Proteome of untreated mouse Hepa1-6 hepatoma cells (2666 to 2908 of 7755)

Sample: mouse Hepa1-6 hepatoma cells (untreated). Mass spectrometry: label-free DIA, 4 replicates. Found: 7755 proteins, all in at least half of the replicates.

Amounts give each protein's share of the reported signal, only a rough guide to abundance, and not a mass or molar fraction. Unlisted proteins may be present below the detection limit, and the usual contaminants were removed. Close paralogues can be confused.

Rank	Symbol	Description	Abundance (ppm)
2666	Top2b	DNA topoisomerase 2-beta	44
2667	Dnph1	5-hydroxymethyl-dUMP N-hydrolase	44
2668	Nek7	Serine/threonine-protein kinase Nek7	44
2669	Scrn3	Secernin-3	44
2670	Ddhd1	Phospholipase DDHD1	44
2671	Ctu2	Cytoplasmic tRNA 2-thiolation protein 2	44
2672	Mrps24	Small ribosomal subunit protein uS3m	44
2673	Mrps27	Small ribosomal subunit protein mS27	43
2674	Pwp1	Periodic tryptophan protein 1 homolog	43
2675	Zpr1	Zinc finger protein ZPR1	43
2676	Hook2	Protein Hook homolog 2	43
2677	Tbc1d8b	TBC1 domain family member 8B	43
2678	Pgm3	Phosphoacetylglucosamine mutase	43
2679	Pcnp	PEST proteolytic signal-containing nuclear protein	43
2680	Nup35	Nucleoporin NUP35	43
2681	Txndc9	Thioredoxin domain-containing protein 9	43
2682	Rbpj	Recombining binding protein suppressor of hairless	43
2683	Scoc	Short coiled-coil protein	43
2684	Limd2	LIM domain-containing protein 2	43
2685	Vamp2	Vesicle-associated membrane protein 2	43
2686	D2hgdh	D-2-hydroxyglutarate dehydrogenase, mitochondrial	43
2687	Washc5	WASH complex subunit 5	43
2688	Gar1	H/ACA ribonucleoprotein complex subunit 1	43
2689	Ap3m1	AP-3 complex subunit mu-1	43
2690	Psme4	Proteasome activator complex subunit 4	43
2691	Strn	Striatin	43
2692	Higd1a	HIG1 domain family member 1A, mitochondrial	43
2693	Usp15	Ubiquitin carboxyl-terminal hydrolase 15	43
2694	Pgm2	Phosphopentomutase	43
2695	Snx8	Sorting nexin-8	43
2696	Npepl1	Probable aminopeptidase NPEPL1	43
2697	Prkra	Interferon-inducible double-stranded RNA-dependent protein kinase activator A	43
2698	Cc2d1b	Coiled-coil and C2 domain-containing protein 1B	43
2699	Anapc2	Anaphase-promoting complex subunit 2	43
2700	Csnk1d	Casein kinase I isoform delta	43
2701	Cdk17	Cyclin-dependent kinase 17	43
2702	Abi2	Abl interactor 2	43
2703	Glmp	Glycosylated lysosomal membrane protein	42
2704	Znf326	DBIRD complex subunit ZNF326	42
2705	Wdfy3	WD repeat and FYVE domain-containing protein 3	42
2706	Rnf13	E3 ubiquitin-protein ligase RNF13	42
2707	Snw1	SNW domain-containing protein 1	42
2708	Rwdd1	RWD domain-containing protein 1	42
2709	Zdhhc6	Palmitoyltransferase ZDHHC6	42
2710	Ints5	Integrator complex subunit 5	42
2711	Slc25a22	Mitochondrial glutamate carrier 1	42
2712	Dnttip1	Deoxynucleotidyltransferase terminal-interacting protein 1	42
2713	Xrcc5	X-ray repair cross-complementing protein 5	42
2714	Arhgef7	Rho guanine nucleotide exchange factor 7	42
2715	Smc1a	Structural maintenance of chromosomes protein 1A	42
2716	Uba5	Ubiquitin-like modifier-activating enzyme 5	42
2717	Ptpn6	Tyrosine-protein phosphatase non-receptor type 6	42
2718	Nup214	Nuclear pore complex protein Nup214	42
2719	Pon2	Serum paraoxonase/arylesterase 2	42
2720	Dync1li2	Cytoplasmic dynein 1 light intermediate chain 2	42
2721	Sh3bp1	SH3 domain-binding protein 1	42
2722	Mrps33	Small ribosomal subunit protein mS33	42
2723	Ublcp1	Ubiquitin-like domain-containing CTD phosphatase 1	42
2724	Dtd1	D-aminoacyl-tRNA deacylase 1	42
2725	Ints14	Integrator complex subunit 14	42
2726	Ctbp1	C-terminal-binding protein 1	42
2727	Mrtfb	Myocardin-related transcription factor B	42
2728	Irgm1	Immunity-related GTPase family M protein 1	42
2729	Ndufa9	NADH dehydrogenase [ubiquinone] 1 alpha subcomplex subunit 9, mitochondrial	42
2730	Nudt1	Oxidized purine nucleoside triphosphate hydrolase	42
2731	Lypla2	Acyl-protein thioesterase 2	42
2732	Scamp1	Secretory carrier-associated membrane protein 1	41
2733	Bak1	Bcl-2 homologous antagonist/killer	41
2734	Ptgr3	Prostaglandin reductase-3	41
2735	Nars2	Asparaginyl-tRNA synthetase	41
2736	Ngrn	Neugrin	41
2737	Itch	E3 ubiquitin-protein ligase Itchy	41
2738	Polr2a	DNA-directed RNA polymerase II subunit RPB1	41
2739	Pdcd4	Programmed cell death protein 4	41
2740	Pym1	Partner of Y14 and mago	41
2741	Eci2	Enoyl-CoA delta isomerase 2	41
2742	Supt4h1a/Supt4h1b	Transcription elongation factor SPT4-A	41
2743	Zcchc8	Zinc finger CCHC domain-containing protein 8	41
2744	Poglut3	Protein O-glucosyltransferase 3	41
2745	Myo10	Unconventional myosin-X	41
2746	Prpf38b	Pre-mRNA-splicing factor 38B	41
2747	Map2k2	Dual specificity mitogen-activated protein kinase kinase 2	41
2748	Med1	Mediator of RNA polymerase II transcription subunit 1	41
2749	Nol6	Nucleolar protein 6	41
2750	Tmem87a	Transmembrane protein 87A	41
2751	Lhpp	Phospholysine phosphohistidine inorganic pyrophosphate phosphatase	41
2752	Mpp1	55 kDa erythrocyte membrane protein	41
2753	Strn3	Striatin-3	41
2754	Irf2bp2	Interferon regulatory factor 2-binding protein 2	41
2755	Mcrip1	Mapk-regulated corepressor-interacting protein 1	41
2756	Epn2	Epsin-2	41
2757	Tle5	TLE family member 5	41
2758	Ada	Adenosine deaminase	41
2759	Spg7	Mitochondrial inner membrane m-AAA protease component paraplegin	41
2760	Rtf1	RNA polymerase-associated protein RTF1 homolog	41
2761	Oxsr1	Serine/threonine-protein kinase OSR1	41
2762	Fbxo7	F-box only protein 7	41
2763	Ptk2	Focal adhesion kinase 1	41
2764	Shc1	SHC-transforming protein 1	41
2765	Atp9b	Probable phospholipid-transporting ATPase IIB	41
2766	Rab28	Ras-related protein Rab-28	41
2767	Tpx2	Targeting protein for Xklp2	41
2768	Faf1	FAS-associated factor 1	41
2769	Traf6	TNF receptor-associated factor 6	41
2770	Ppl	Periplakin	41
2771	Ovca2	Esterase OVCA2	41
2772	Tmem106a	Transmembrane protein 106A	41
2773	Gprc5c	G-protein coupled receptor family C group 5 member C	41
2774	Timm9	Mitochondrial import inner membrane translocase subunit Tim9	41
2775	Met	Hepatocyte growth factor receptor	40
2776	Ncapd3	Condensin-2 complex subunit D3	40
2777	Nek9	Serine/threonine-protein kinase Nek9	40
2778	Esyt2	Extended synaptotagmin-2	40
2779	Bcar1	Breast cancer anti-estrogen resistance protein 1	40
2780	Wdr74	WD repeat-containing protein 74	40
2781	Syne2	Nesprin-2	40
2782	Mon1a	Vacuolar fusion protein MON1 homolog A	40
2783	Plxnb1	Plexin-B1	40
2784	Ythdf2	YTH domain-containing family protein 2	40
2785	Cog7	Conserved oligomeric Golgi complex subunit 7	40
2786	Sec63	Translocation protein SEC63 homolog	40
2787	Nle1	Notchless protein homolog 1	40
2788	Nmt2	Glycylpeptide N-tetradecanoyltransferase 2	40
2789	Trmt10c	tRNA methyltransferase 10 homolog C	40
2790	Nsa2	Ribosome biogenesis protein NSA2 homolog	40
2791	Mob2	MOB kinase activator 2	40
2792	Ist1	IST1 homolog	40
2793	Mbd2	Methyl-CpG-binding domain protein 2	40
2794	Ddx56	Probable ATP-dependent RNA helicase DDX56	40
2795	Trim16	Tripartite motif-containing protein 16	40
2796	Apobec3	DNA dC->dU-editing enzyme APOBEC-3	40
2797	Ikbip	Inhibitor of nuclear factor kappa-B kinase-interacting protein	40
2798	Sumf2	Inactive C-alpha-formylglycine-generating enzyme 2	40
2799	Gadd45gip1	Large ribosomal subunit protein mL64	40
2800	Isoc1	Isochorismatase domain-containing protein 1	40
2801	Mettl16	RNA N(6)-adenosine-methyltransferase METTL16	40
2802	Lig3	DNA ligase 3	40
2803	Snrnp27	U4/U6.U5 small nuclear ribonucleoprotein 27 kDa protein	40
2804	Q9D937	Uncharacterized protein C11orf98 homolog	40
2805	Top3a	DNA topoisomerase 3-alpha	40
2806	Micu2	Calcium uptake protein 2, mitochondrial	40
2807	Lamtor4	Ragulator complex protein LAMTOR4	40
2808	Emc7	Endoplasmic reticulum membrane protein complex subunit 7	40
2809	Srp14	Signal recognition particle 14 kDa protein	40
2810	Atxn2	Ataxin-2	39
2811	Hjurp	Holliday junction recognition protein	39
2812	Trim24	Transcription intermediary factor 1-alpha	39
2813	Ube2s	Ubiquitin-conjugating enzyme E2 S	39
2814	Rbmx	RNA-binding motif protein, X chromosome	39
2815	Iffo2	Intermediate filament family orphan 2	39
2816	Aldh4a1	Delta-1-pyrroline-5-carboxylate dehydrogenase, mitochondrial	39
2817	Kifbp	KIF-binding protein	39
2818	Dlgap5	Disks large-associated protein 5	39
2819	Emc4	ER membrane protein complex subunit 4	39
2820	Ppat	Amidophosphoribosyltransferase	39
2821	Clint1	Clathrin interactor 1	39
2822	Neu1	Sialidase-1	39
2823	Cisd3	CDGSH iron-sulfur domain-containing protein 3, mitochondrial	39
2824	Ptcd1	Pentatricopeptide repeat-containing protein 1, mitochondrial	39
2825	Nck2	Cytoplasmic protein NCK2	39
2826	Dctn3	Dynactin subunit 3	39
2827	Sugp1	SURP and G-patch domain-containing protein 1	39
2828	Mettl1	tRNA (guanine-N(7)-)-methyltransferase	39
2829	Trmt6	tRNA (adenine(58)-N(1))-methyltransferase non-catalytic subunit TRM6	39
2830	Dcun1d3	DCN1-like protein 3	39
2831	Gemin6	Gem-associated protein 6	39
2832	Fam114a2	Protein FAM114A2	39
2833	Anapc7	Anaphase-promoting complex subunit 7	39
2834	Nup188	Nucleoporin NUP188	39
2835	Tmem106b	Transmembrane protein 106B	39
2836	Ptpmt1	Phosphatidylglycerophosphatase and protein-tyrosine phosphatase 1	39
2837	Ncaph	Condensin complex subunit 2	39
2838	Aspscr1	Tether containing UBX domain for GLUT4	39
2839	Tmem214	Transmembrane protein 214	39
2840	Cert1	Ceramide transfer protein	39
2841	Gnpnat1	Glucosamine 6-phosphate N-acetyltransferase	39
2842	Arhgap22	Rho GTPase-activating protein 22	39
2843	Abca6	ATP-binding cassette sub-family A member 6	39
2844	Cdkn2b	Cyclin-dependent kinase 4 inhibitor B	39
2845	Safb	Scaffold attachment factor B1	39
2846	Rela	Transcription factor p65	39
2847	Purb	Transcriptional regulator protein Pur-beta	39
2848	Fth1	Ferritin heavy chain	38
2849	Junb	Transcription factor JunB	38
2850	Nceh1	Neutral cholesterol ester hydrolase 1	38
2851	Polr2h	DNA-directed RNA polymerases I, II, and III subunit RPABC3	38
2852	Diaph2	Protein diaphanous homolog 2	38
2853	Nol9	Polynucleotide 5'-hydroxyl-kinase NOL9	38
2854	Ctnnbl1	Beta-catenin-like protein 1	38
2855	Ier3ip1	Immediate early response 3-interacting protein 1	38
2856	Q8WUR0	Protein C19orf12 homolog	38
2857	Nob1	RNA-binding protein NOB1	38
2858	Cdk9	Cyclin-dependent kinase 9	38
2859	Lancl2	LanC-like protein 2	38
2860	Pan2	PAN2-PAN3 deadenylation complex catalytic subunit Pan2	38
2861	Wdr3	WD repeat-containing protein 3	38
2862	Acot2	Acyl-coenzyme A thioesterase 2, mitochondrial	38
2863	Cutc	Copper homeostasis protein cutC homolog	38
2864	Timm17a	Mitochondrial import inner membrane translocase subunit Tim17-A	38
2865	Rbm17	Splicing factor 45	38
2866	Ttc27	Tetratricopeptide repeat protein 27	38
2867	Exosc4	Exosome complex component RRP41	38
2868	Fcsk	L-fucose kinase	38
2869	Polr2l	DNA-directed RNA polymerases I, II, and III subunit RPABC5	38
2870	Smarce1	SWI/SNF-related matrix-associated actin-dependent regulator of chromatin subfamily E member 1	38
2871	Rwdd4	RWD domain-containing protein 4	38
2872	Igf2bp2	Insulin-like growth factor 2 mRNA-binding protein 2	38
2873	Ciao1	Probable cytosolic iron-sulfur protein assembly protein CIAO1	38
2874	Ankrd39	Ankyrin repeat domain-containing protein 39	38
2875	Gga2	ADP-ribosylation factor-binding protein GGA2	38
2876	Scarb2	Lysosome membrane protein 2	38
2877	Ptpn1	Tyrosine-protein phosphatase non-receptor type 1	38
2878	Gosr1	Golgi SNAP receptor complex member 1	38
2879	Dhx36	ATP-dependent DNA/RNA helicase DHX36	38
2880	Comt	Catechol O-methyltransferase	38
2881	Rab3ip	Rab-3A-interacting protein	38
2882	Hexim1	Protein HEXIM1	38
2883	Cnot9	CCR4-NOT transcription complex subunit 9	38
2884	Stxbp3	Syntaxin-binding protein 3	38
2885	Atp2b1	Plasma membrane calcium-transporting ATPase 1	38
2886	Arhgef12	Rho guanine nucleotide exchange factor 12	38
2887	Scrib	Protein scribble homolog	38
2888	Mtmr10	Myotubularin-related protein 10	38
2889	Pelp1	Proline-, glutamic acid- and leucine-rich protein 1	38
2890	Pelo	Protein pelota homolog	38
2891	Znf638	Zinc finger protein 638	38
2892	Prrc2a	Protein PRRC2A	38
2893	Hpcal1	Hippocalcin-like protein 1	38
2894	Tmem263	Transmembrane protein 263	38
2895	Eif2b4	Translation initiation factor eIF2B subunit delta	38
2896	Amdhd2	N-acetylglucosamine-6-phosphate deacetylase	38
2897	Bcl2l1	Bcl-2-like protein 1	38
2898	Brd4	Bromodomain-containing protein 4	38
2899	Sdf2l1	Stromal cell-derived factor 2-like protein 1	38
2900	Q9CYI0	Protein Njmu-R1	38
2901	Rad50	DNA repair protein RAD50	38
2902	Opa1	Dynamin-like GTPase OPA1, mitochondrial	38
2903	Adnp	Activity-dependent neuroprotector homeobox protein	37
2904	Armc8	Armadillo repeat-containing protein 8	37
2905	Usp40	Ubiquitin carboxyl-terminal hydrolase 40	37
2906	Cdc42ep1	Cdc42 effector protein 1	37
2907	Ubxn2b	UBX domain-containing protein 2B	37
2908	Cpsf7	Cleavage and polyadenylation specificity factor subunit 7	37